**Os02g0101500 (Os02g0101500 protein), Oryza sativa**

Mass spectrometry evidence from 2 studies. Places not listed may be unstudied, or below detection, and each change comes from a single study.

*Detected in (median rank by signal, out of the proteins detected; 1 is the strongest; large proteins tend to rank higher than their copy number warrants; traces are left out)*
leaf (Oryza sativa with Schizotetranychus oryzae)	#220 of 510 (1 study)
shoot	#670 of 4300 (1 study)
shoot (Oryza sativa with Rhizoctonia solani)	#680 of 4300 (1 study)